## cysJ (Sulfite reductase [NADPH] flavoprotein alpha-component), Bacillus subtilis

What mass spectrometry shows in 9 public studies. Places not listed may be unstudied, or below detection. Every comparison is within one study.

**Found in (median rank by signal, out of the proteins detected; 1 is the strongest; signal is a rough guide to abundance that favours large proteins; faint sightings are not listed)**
- pellicle biofilm: #160 of 2500 (1 study)
- spores and germinating cells: #490 of 1500 (1 study)
- cultured cells: #980 of 1700 (5 studies, 200 to 1300)

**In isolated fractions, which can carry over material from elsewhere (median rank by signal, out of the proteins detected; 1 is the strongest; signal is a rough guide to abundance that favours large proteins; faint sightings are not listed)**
- cultured cells, cytosol: #110 of 1100 (1 study)

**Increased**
- 3% ethanol (60 min) vs untreated — Bacillus subtilis PY79 wild-type cells — 2.3× (n=3)
- transition phase vs late exponential phase, wild type — Bacillus subtilis 168 cells grown in LB — 2.4× (n=4)

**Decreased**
- ymcA deletion vs wild type, late exponential phase — Bacillus subtilis 168 cells grown in LB — 2.6× (n=4)